Cecal lipids of germ-free mice colonized with healthy human stool versus germ-free mice, positive-ion mode

Germ-free mice were colonized with stool from a healthy human donor, and their cecal contents were collected 30 days later. These were compared with cecal contents from mice kept germ-free. Lipids were profiled by reversed-phase liquid chromatography–mass spectrometry in positive-ion mode, so the comparison shows how a human-derived gut microbiota reshapes the lipids in the cecum.

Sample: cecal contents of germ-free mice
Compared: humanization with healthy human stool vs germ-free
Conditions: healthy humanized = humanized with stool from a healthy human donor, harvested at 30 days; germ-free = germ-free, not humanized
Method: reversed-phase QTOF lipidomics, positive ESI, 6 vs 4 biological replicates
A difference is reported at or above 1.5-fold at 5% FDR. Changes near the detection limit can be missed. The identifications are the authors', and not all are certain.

Of 126 compounds tested, 6 were higher and 9 lower in “healthy humanized” than in “germ-free”.

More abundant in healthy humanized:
metabolite	fold change	same direction in
PE 34:2	9.4x	6/6
PC 33:1	7x	6/6
PC O-32:1	6.2x	6/6
PC 33:2	3.5x	6/6
PC 35:1	3x	6/6
TG 50:3	2.7x	6/6

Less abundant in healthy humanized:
metabolite	fold change	same direction in
PC P-42:3 or PC O-42:4	5.4x	2/2
LPC O-16:0	4.8x	2/2
PC O-40:6 or PC P-40:5	4.7x	2/2
PC P-40:3 or PC O-40:4	3.5x	3/3
Cer 42:1;O2	3.4x	4/4
PC 42:5	3.3x	2/2
TG 54:8	3.1x	5/5
SM 42:1;O2	2.7x	4/4
TG 54:7	2.6x	6/6

PE 34:2 and the odd-chain phosphatidylcholines PC 33:1, PC 33:2 and PC 35:1 rise after colonization, consistent with microbial lipid metabolism or microbial membrane lipids. Several ether-linked phosphatidylcholines, LPC O-16:0 and very-long-chain sphingolipids fall. All colonized mice received stool from one donor, so some of these changes may be specific to that donor's microbiota.